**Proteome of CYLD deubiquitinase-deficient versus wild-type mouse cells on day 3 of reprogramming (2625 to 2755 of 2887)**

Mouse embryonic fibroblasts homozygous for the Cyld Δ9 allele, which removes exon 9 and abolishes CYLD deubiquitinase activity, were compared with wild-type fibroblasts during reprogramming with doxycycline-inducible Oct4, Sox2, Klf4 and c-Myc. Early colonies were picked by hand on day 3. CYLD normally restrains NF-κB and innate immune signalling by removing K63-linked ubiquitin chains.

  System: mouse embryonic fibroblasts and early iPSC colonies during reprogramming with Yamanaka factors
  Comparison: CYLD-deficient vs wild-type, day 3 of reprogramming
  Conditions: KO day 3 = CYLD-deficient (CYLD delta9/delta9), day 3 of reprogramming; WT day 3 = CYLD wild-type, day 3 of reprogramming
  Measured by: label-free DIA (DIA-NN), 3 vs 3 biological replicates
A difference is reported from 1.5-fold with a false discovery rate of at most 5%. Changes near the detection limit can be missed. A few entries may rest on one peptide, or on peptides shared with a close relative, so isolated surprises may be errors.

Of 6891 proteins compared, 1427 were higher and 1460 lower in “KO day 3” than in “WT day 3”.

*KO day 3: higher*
{"Gene name": "Chrac1", "Accession": "Q9JKP8", "Fold change": "1.6-fold", "Replicates agreeing": "3/3"}
{"Gene name": "Simc1", "Accession": "E9Q6E9", "Fold change": "1.6-fold", "Replicates agreeing": "3/3"}
{"Gene name": "Ptms", "Accession": "Q9D0J8", "Fold change": "1.6-fold", "Replicates agreeing": "3/3"}
{"Gene name": "Sptlc1", "Accession": "O35704", "Fold change": "1.6-fold", "Replicates agreeing": "3/3"}
{"Gene name": "Acad9", "Accession": "Q8JZN5", "Fold change": "1.6-fold", "Replicates agreeing": "3/3"}
{"Gene name": "Tmem131", "Accession": "O70472", "Fold change": "1.6-fold", "Replicates agreeing": "3/3"}
{"Gene name": "Erlin1", "Accession": "Q91X78", "Fold change": "1.6-fold", "Replicates agreeing": "3/3"}
{"Gene name": "Zfp266", "Accession": "E9Q2S7", "Fold change": "1.6-fold", "Replicates agreeing": "3/3"}
{"Gene name": "Tprg1l", "Accession": "Q9DBS2", "Fold change": "1.5-fold", "Replicates agreeing": "3/3"}
{"Gene name": "Zdhhc6", "Accession": "Q9CPV7", "Fold change": "1.5-fold", "Replicates agreeing": "3/3"}
{"Gene name": "Romo1", "Accession": "P60603", "Fold change": "1.5-fold", "Replicates agreeing": "3/3"}
{"Gene name": "Hsd17b11", "Accession": "Q9EQ06", "Fold change": "1.5-fold", "Replicates agreeing": "3/3"}
{"Gene name": "Chpf2", "Accession": "Q3UU43", "Fold change": "1.5-fold", "Replicates agreeing": "3/3"}
{"Gene name": "Bola3", "Accession": "Q8CEI1", "Fold change": "1.5-fold", "Replicates agreeing": "3/3"}
{"Gene name": "Fzr1", "Accession": "Q9R1K5", "Fold change": "1.5-fold", "Replicates agreeing": "3/3"}
{"Gene name": "Acox3", "Accession": "Q9EPL9", "Fold change": "1.5-fold", "Replicates agreeing": "3/3"}
{"Gene name": "Timm17b", "Accession": "Q9Z0V7", "Fold change": "1.5-fold", "Replicates agreeing": "3/3"}
{"Gene name": "Vma12", "Accession": "Q5SYH2", "Fold change": "1.5-fold", "Replicates agreeing": "3/3"}
{"Gene name": "Ddx24", "Accession": "Q9ESV0", "Fold change": "1.5-fold", "Replicates agreeing": "3/3"}
{"Gene name": "Dpm1", "Accession": "O70152", "Fold change": "1.5-fold", "Replicates agreeing": "3/3"}
{"Gene name": "Mrpl11", "Accession": "Q9CQF0", "Fold change": "1.5-fold", "Replicates agreeing": "3/3"}
{"Gene name": "Ccdc51", "Accession": "Q3URS9", "Fold change": "1.5-fold", "Replicates agreeing": "3/3"}
{"Gene name": "Fuca1", "Accession": "Q99LJ1", "Fold change": "1.5-fold", "Replicates agreeing": "3/3"}
{"Gene name": "Lemd2", "Accession": "Q6DVA0", "Fold change": "1.5-fold", "Replicates agreeing": "3/3"}
{"Gene name": "Mbd2", "Accession": "Q9Z2E1", "Fold change": "1.5-fold", "Replicates agreeing": "3/3"}
{"Gene name": "Nip7", "Accession": "Q9CXK8", "Fold change": "1.5-fold", "Replicates agreeing": "3/3"}
{"Gene name": "Smarcd2", "Accession": "Q99JR8", "Fold change": "1.5-fold", "Replicates agreeing": "3/3"}
{"Gene name": "Idh3g", "Accession": "P70404", "Fold change": "1.5-fold", "Replicates agreeing": "3/3"}
{"Gene name": "Tmem11", "Accession": "Q8BK08", "Fold change": "1.5-fold", "Replicates agreeing": "3/3"}
{"Gene name": "Dhx33", "Accession": "Q80VY9", "Fold change": "1.5-fold", "Replicates agreeing": "3/3"}
{"Gene name": "Dcakd", "Accession": "Q8BHC4", "Fold change": "1.5-fold", "Replicates agreeing": "3/3"}
{"Gene name": "Ddx27", "Accession": "Q921N6", "Fold change": "1.5-fold", "Replicates agreeing": "3/3"}
{"Gene name": "Acsl4", "Accession": "Q9QUJ7", "Fold change": "1.5-fold", "Replicates agreeing": "3/3"}
{"Gene name": "Fbxo11", "Accession": "Q7TPD1", "Fold change": "1.5-fold", "Replicates agreeing": "3/3"}
{"Gene name": "Nsa2", "Accession": "Q9CR47", "Fold change": "1.5-fold", "Replicates agreeing": "3/3"}
{"Gene name": "Pam16", "Accession": "Q9CQV1", "Fold change": "1.5-fold", "Replicates agreeing": "3/3"}
{"Gene name": "Septin1", "Accession": "P42209", "Fold change": "1.5-fold", "Replicates agreeing": "3/3"}
{"Gene name": "Fis1", "Accession": "Q9CQ92", "Fold change": "1.5-fold", "Replicates agreeing": "3/3"}
{"Gene name": "Rhob", "Accession": "P62746", "Fold change": "1.5-fold", "Replicates agreeing": "3/3"}
{"Gene name": "Slmap", "Accession": "Q3URD3", "Fold change": "1.5-fold", "Replicates agreeing": "3/3"}
{"Gene name": "Ndufv2", "Accession": "Q9D6J6", "Fold change": "1.5-fold", "Replicates agreeing": "3/3"}
{"Gene name": "Arv1", "Accession": "Q9D0U9", "Fold change": "1.5-fold", "Replicates agreeing": "3/3"}
{"Gene name": "Syne1", "Accession": "Q6ZWR6", "Fold change": "1.5-fold", "Replicates agreeing": "3/3"}
{"Gene name": "Ubac2", "Accession": "Q8R1K1", "Fold change": "1.5-fold", "Replicates agreeing": "3/3"}
{"Gene name": "Baz1a", "Accession": "O88379", "Fold change": "1.5-fold", "Replicates agreeing": "3/3"}
{"Gene name": "Cds2", "Accession": "Q99L43", "Fold change": "1.5-fold", "Replicates agreeing": "3/3"}
{"Gene name": "C2cd2", "Accession": "E9Q3C1", "Fold change": "1.5-fold", "Replicates agreeing": "3/3"}
{"Gene name": "Atp5mf", "Accession": "P56135", "Fold change": "1.5-fold", "Replicates agreeing": "3/3"}
{"Gene name": "Gle1", "Accession": "Q8R322", "Fold change": "1.5-fold", "Replicates agreeing": "3/3"}
{"Gene name": "Gnas", "Accession": "Q6R0H7", "Fold change": "1.5-fold", "Replicates agreeing": "3/3"}
{"Gene name": "Ddx10", "Accession": "Q80Y44", "Fold change": "1.5-fold", "Replicates agreeing": "3/3"}
{"Gene name": "Top1mt", "Accession": "Q8R4U6", "Fold change": "1.5-fold", "Replicates agreeing": "3/3"}
{"Gene name": "Timm21", "Accession": "Q8CCM6", "Fold change": "1.5-fold", "Replicates agreeing": "3/3"}
{"Gene name": "Itga9", "Accession": "B8JK39", "Fold change": "1.5-fold", "Replicates agreeing": "3/3"}
{"Gene name": "Idh2", "Accession": "P54071", "Fold change": "1.5-fold", "Replicates agreeing": "3/3"}
{"Gene name": "Mcat", "Accession": "Q8R3F5", "Fold change": "1.5-fold", "Replicates agreeing": "3/3"}
{"Gene name": "Mettl15", "Accession": "Q9DCL4", "Fold change": "1.5-fold", "Replicates agreeing": "3/3"}
{"Gene name": "Mrpl19", "Accession": "Q9D338", "Fold change": "1.5-fold", "Replicates agreeing": "3/3"}
{"Gene name": "Lrrc8a", "Accession": "Q80WG5", "Fold change": "1.5-fold", "Replicates agreeing": "3/3"}
{"Gene name": "Slc12a7", "Accession": "Q9WVL3", "Fold change": "1.5-fold", "Replicates agreeing": "3/3"}
{"Gene name": "Ralb", "Accession": "Q9JIW9", "Fold change": "1.5-fold", "Replicates agreeing": "3/3"}
{"Gene name": "Znf512", "Accession": "Q69Z99", "Fold change": "1.5-fold", "Replicates agreeing": "3/3"}
{"Gene name": "Ddx21", "Accession": "Q9JIK5", "Fold change": "1.5-fold", "Replicates agreeing": "3/3"}
{"Gene name": "Mrpl41", "Accession": "Q9CQN7", "Fold change": "1.5-fold", "Replicates agreeing": "3/3"}
{"Gene name": "Runx1", "Accession": "Q03347", "Fold change": "1.5-fold", "Replicates agreeing": "3/3"}
{"Gene name": "Incenp", "Accession": "Q9WU62", "Fold change": "1.5-fold", "Replicates agreeing": "3/3"}

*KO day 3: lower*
{"Gene": "Larp4b", "Accession": "Q6A0A2", "Fold change": "1.6-fold", "Replicates agreeing": "3/3"}
{"Gene": "Yju2b", "Accession": "Q9D516", "Fold change": "1.6-fold", "Replicates agreeing": "3/3"}
{"Gene": "Kif5c/Kif5b", "Accession": "P28738", "Fold change": "1.6-fold", "Replicates agreeing": "3/3"}
{"Gene": "Taok1", "Accession": "Q5F2E8", "Fold change": "1.6-fold", "Replicates agreeing": "3/3"}
{"Gene": "Xpot", "Accession": "Q9CRT8", "Fold change": "1.6-fold", "Replicates agreeing": "3/3"}
{"Gene": "Cryab", "Accession": "P23927", "Fold change": "1.6-fold", "Replicates agreeing": "3/3"}
{"Gene": "Q8C3W1", "Accession": "Q8C3W1", "Fold change": "1.6-fold", "Replicates agreeing": "3/3"}
{"Gene": "Xrcc5", "Accession": "P27641", "Fold change": "1.6-fold", "Replicates agreeing": "3/3"}
{"Gene": "Dnajc2", "Accession": "P54103", "Fold change": "1.6-fold", "Replicates agreeing": "3/3"}
{"Gene": "Kif1b", "Accession": "Q60575", "Fold change": "1.6-fold", "Replicates agreeing": "3/3"}
{"Gene": "Ttc5", "Accession": "Q99LG4", "Fold change": "1.6-fold", "Replicates agreeing": "3/3"}
{"Gene": "Ppp1r8", "Accession": "Q8R3G1", "Fold change": "1.6-fold", "Replicates agreeing": "3/3"}
{"Gene": "Nhsl3", "Accession": "A2A7S8", "Fold change": "1.6-fold", "Replicates agreeing": "3/3"}
{"Gene": "Tet2", "Accession": "Q4JK59", "Fold change": "1.6-fold", "Replicates agreeing": "3/3"}
{"Gene": "Rps20", "Accession": "P60867", "Fold change": "1.6-fold", "Replicates agreeing": "3/3"}
{"Gene": "Q6PIU9", "Accession": "Q6PIU9", "Fold change": "1.6-fold", "Replicates agreeing": "3/3"}
{"Gene": "Usp15", "Accession": "Q8R5H1", "Fold change": "1.6-fold", "Replicates agreeing": "3/3"}
{"Gene": "Jmjd6", "Accession": "Q9ERI5", "Fold change": "1.6-fold", "Replicates agreeing": "3/3"}
{"Gene": "Prrc2a", "Accession": "Q7TSC1", "Fold change": "1.6-fold", "Replicates agreeing": "3/3"}
{"Gene": "Rtkn", "Accession": "Q8C6B2", "Fold change": "1.6-fold", "Replicates agreeing": "3/3"}
{"Gene": "Tuba3a", "Accession": "P05214", "Fold change": "1.6-fold", "Replicates agreeing": "2/2"}
{"Gene": "Acot7", "Accession": "Q91V12", "Fold change": "1.5-fold", "Replicates agreeing": "3/3"}
{"Gene": "Esd", "Accession": "Q9R0P3", "Fold change": "1.5-fold", "Replicates agreeing": "3/3"}
{"Gene": "Drap1", "Accession": "Q9D6N5", "Fold change": "1.5-fold", "Replicates agreeing": "3/3"}
{"Gene": "Dnpep", "Accession": "Q9Z2W0", "Fold change": "1.5-fold", "Replicates agreeing": "3/3"}
{"Gene": "Ola1", "Accession": "Q9CZ30", "Fold change": "1.5-fold", "Replicates agreeing": "3/3"}
{"Gene": "Gmpr2", "Accession": "Q99L27", "Fold change": "1.5-fold", "Replicates agreeing": "3/3"}
{"Gene": "Rtl1", "Accession": "Q7M732", "Fold change": "1.5-fold", "Replicates agreeing": "3/3"}
{"Gene": "Rpap3", "Accession": "Q9D706", "Fold change": "1.5-fold", "Replicates agreeing": "3/3"}
{"Gene": "Stk16", "Accession": "O88697", "Fold change": "1.5-fold", "Replicates agreeing": "3/3"}
{"Gene": "Rps7", "Accession": "P62082", "Fold change": "1.5-fold", "Replicates agreeing": "3/3"}
{"Gene": "Mapre2", "Accession": "Q8R001", "Fold change": "1.5-fold", "Replicates agreeing": "3/3"}
{"Gene": "Rps10", "Accession": "P63325", "Fold change": "1.5-fold", "Replicates agreeing": "3/3"}
{"Gene": "Mex3b", "Accession": "Q69Z36", "Fold change": "1.5-fold", "Replicates agreeing": "3/3"}
{"Gene": "Bag5", "Accession": "Q8CI32", "Fold change": "1.5-fold", "Replicates agreeing": "3/3"}
{"Gene": "Lhx5/Lhx1", "Accession": "P61375", "Fold change": "1.5-fold", "Replicates agreeing": "3/3"}
{"Gene": "Ascc2", "Accession": "Q91WR3", "Fold change": "1.5-fold", "Replicates agreeing": "3/3"}
{"Gene": "Eif3a", "Accession": "P23116", "Fold change": "1.5-fold", "Replicates agreeing": "3/3"}
{"Gene": "Aak1", "Accession": "Q3UHJ0", "Fold change": "1.5-fold", "Replicates agreeing": "3/3"}
{"Gene": "Fcho2", "Accession": "Q3UQN2", "Fold change": "1.5-fold", "Replicates agreeing": "3/3"}
{"Gene": "Dus2", "Accession": "Q9D7B1", "Fold change": "1.5-fold", "Replicates agreeing": "3/3"}
{"Gene": "Vcp", "Accession": "Q01853", "Fold change": "1.5-fold", "Replicates agreeing": "3/3"}
{"Gene": "Haus6", "Accession": "Q6NV99", "Fold change": "1.5-fold", "Replicates agreeing": "3/3"}
{"Gene": "Rps13", "Accession": "P62301", "Fold change": "1.5-fold", "Replicates agreeing": "3/3"}
{"Gene": "Smad4", "Accession": "P97471", "Fold change": "1.5-fold", "Replicates agreeing": "3/3"}
{"Gene": "Upf2", "Accession": "A2AT37", "Fold change": "1.5-fold", "Replicates agreeing": "3/3"}
{"Gene": "Rad54l2", "Accession": "Q99NG0", "Fold change": "1.5-fold", "Replicates agreeing": "3/3"}
{"Gene": "Ehd3/Ehd1", "Accession": "Q9QXY6", "Fold change": "1.5-fold", "Replicates agreeing": "3/3"}
{"Gene": "Pik3r4", "Accession": "Q8VD65", "Fold change": "1.5-fold", "Replicates agreeing": "3/3"}
{"Gene": "Prrc2c", "Accession": "Q3TLH4", "Fold change": "1.5-fold", "Replicates agreeing": "3/3"}
{"Gene": "Dock9", "Accession": "Q8BIK4", "Fold change": "1.5-fold", "Replicates agreeing": "3/3"}
{"Gene": "Eif4g1", "Accession": "Q6NZJ6", "Fold change": "1.5-fold", "Replicates agreeing": "3/3"}
{"Gene": "Ercc6l", "Accession": "Q8BHK9", "Fold change": "1.5-fold", "Replicates agreeing": "3/3"}
{"Gene": "Elp2", "Accession": "Q91WG4", "Fold change": "1.5-fold", "Replicates agreeing": "3/3"}
{"Gene": "Sufu", "Accession": "Q9Z0P7", "Fold change": "1.5-fold", "Replicates agreeing": "3/3"}
{"Gene": "Gps1", "Accession": "Q99LD4", "Fold change": "1.5-fold", "Replicates agreeing": "3/3"}
{"Gene": "Cobll1", "Accession": "Q3UMF0", "Fold change": "1.5-fold", "Replicates agreeing": "3/3"}
{"Gene": "Akap13", "Accession": "E9Q394", "Fold change": "1.5-fold", "Replicates agreeing": "3/3"}
{"Gene": "Agl", "Accession": "F8VPN4", "Fold change": "1.5-fold", "Replicates agreeing": "3/3"}
{"Gene": "Zmiz1", "Accession": "Q6P1E1", "Fold change": "1.5-fold", "Replicates agreeing": "3/3"}
{"Gene": "Ciao2b", "Accession": "Q9D187", "Fold change": "1.5-fold", "Replicates agreeing": "3/3"}
{"Gene": "Ddx20", "Accession": "Q9JJY4", "Fold change": "1.5-fold", "Replicates agreeing": "3/3"}
{"Gene": "Nelfa", "Accession": "Q8BG30", "Fold change": "1.5-fold", "Replicates agreeing": "3/3"}
{"Gene": "Eif1ax", "Accession": "Q8BMJ3", "Fold change": "1.5-fold", "Replicates agreeing": "3/3"}
{"Gene": "Psmb5", "Accession": "O55234", "Fold change": "1.5-fold", "Replicates agreeing": "3/3"}